**TG 18:0_38:5**

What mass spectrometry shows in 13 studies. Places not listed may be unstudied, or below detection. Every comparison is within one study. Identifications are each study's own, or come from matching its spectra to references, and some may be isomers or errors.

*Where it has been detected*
- blood plasma (Homo sapiens) | 3 studies
- liver (Mus musculus) | 2 studies
- blood serum (Homo sapiens) | 1 study
- umbilical cord blood plasma (Homo sapiens) | 1 study
- MCF-7 cells (Homo sapiens) | 1 study
- A549 cells (Homo sapiens) | 1 study
- T3M4 cells (Homo sapiens) | 1 study
- bone marrow-derived macrophages (Mus musculus) | 1 study
- liver tumor (Mus musculus) | 1 study
- white adipose tissue (Myotis lucifugus) | 1 study

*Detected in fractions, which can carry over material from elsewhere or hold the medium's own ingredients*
- SH-SY5Y cells, endolysosomes (Homo sapiens) | 1 study

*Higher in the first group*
- bone marrow-derived macrophages from male C57BL/6J mice; acetylated LDL preload vs untreated: 16× (n=4)
- bone marrow-derived macrophages from male C57BL/6J mice; TLR3 ligand (48 h) vs untreated: 24× (n=4)
- bone marrow-derived macrophages from male C57BL/6J mice; TLR4 ligand (48 h) vs untreated: 41× (n=4)
- bone marrow-derived macrophages from male C57BL/6J mice; TLR3 ligand (48 h) vs no ligand, both preloaded with acetylated LDL: 3.3× (n=4); this study has 2 more such comparisons
- bone marrow-derived macrophages differentiated in culture from C57BL/6J mice; TLR3 ligand (24 h) vs untreated: 7.4× (n=4)
- bone marrow-derived macrophages differentiated in culture from C57BL/6J mice; TLR4 ligand (24 h) vs untreated: 5.1× (n=4)
- bone marrow-derived macrophages differentiated in culture from C57BL/6J mice; TLR3 ligand (48 h) vs untreated: 24× (n=4)
- bone marrow-derived macrophages differentiated in culture from C57BL/6J mice; TLR4 ligand (48 h) vs untreated: 14× (n=4)
- bone marrow-derived macrophages differentiated in culture from C57BL/6J mice; TLR7 ligand (48 h) vs untreated: 2.4× (n=4)
- bone marrow-derived macrophages from C57BL/6J mice; TLR2 ligand (48 h) vs untreated, wild type: 1.5× (n=4)
- bone marrow-derived macrophages from C57BL/6J mice; TLR3 ligand (48 h) vs untreated, wild type: 20× (n=3)
- bone marrow-derived macrophages from C57BL/6J mice; TLR4 ligand (48 h) vs untreated, wild type: 20× (n=4)
- bone marrow-derived macrophages from C57BL/6J mice; TLR4 ligand (48 h) vs untreated, TRIF knockout: 2.8× (n=3)
- bone marrow-derived macrophages from C57BL/6J mice; TLR3 ligand (48 h) vs untreated: 40× (n=4)
- bone marrow-derived macrophages from C57BL/6J mice; TLR4 ligand (48 h) vs untreated: 16× (n=4)
- bone marrow-derived macrophages from C57BL/6J mice; TLR7 ligand (48 h) vs untreated: 6.6× (n=4)
- bone marrow-derived macrophages from C57BL/6J mice; TLR9 ligand (48 h) vs untreated: 2.2× (n=4)
- bone marrow-derived macrophages from C57BL/6J mice; TLR4 ligand (48 h) vs untreated, in MyD88 knockout: 3× (n=4)
- bone marrow-derived macrophages from C57BL/6J mice, wild-type; interferon-gamma vs untreated: 2× (n=4)
- bone marrow-derived macrophages from C57BL/6J mice, wild-type; TLR3 ligand vs untreated: 18× (n=4)
- bone marrow-derived macrophages from C57BL/6J mice, wild-type; TLR4 ligand vs untreated: 5.9× (n=4)
- bone marrow-derived macrophages from C57BL/6J mice, wild-type; TLR4 ligand plus interferon-gamma vs untreated: 13× (n=4); this study has 2 more such comparisons
- liver of adult male C57BL/6N mice; high fat diet vs control diet, both PBS injected: 9.2× (n=4)
- human MCF-7 breast cancer cells; giredestrant (2 days) vs DMSO: 1.7× (n=4)
- human MCF-7 breast cancer cells; giredestrant (7 days) vs DMSO: 3.2× (n=4)
- human MCF-7 breast cancer cells; giredestrant (14 days) vs DMSO: 2× (n=4)
- human MCF-7 breast cancer cells; giredestrant (1 nM, 7 days) vs DMSO: 3.3× (n=4)
- human MCF-7 breast cancer cells; palbociclib (200 nM, 7 days) vs DMSO: 2.4× (n=4)
- human MCF-7 breast cancer cells; giredestrant plus palbociclib (7 days) vs DMSO: 12× (n=4)
- human T-47D breast cancer cells; giredestrant (1 nM, 7 days) vs DMSO: 1.7× (n=4)
- human T-47D breast cancer cells; giredestrant plus palbociclib (7 days) vs DMSO: 2× (n=4)

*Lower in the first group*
- bone marrow-derived macrophages from male C57BL/6J mice; TLR2 ligand (48 h) vs untreated: 1.7× (n=4)
- bone marrow-derived macrophages from male C57BL/6J mice; TLR9 ligand (48 h) vs untreated: 2.3× (n=4)
- bone marrow-derived macrophages from C57BL/6J mice, IFNAR knockout; TLR4 ligand vs untreated, in IFNAR knockout cells: 1.7× (n=4)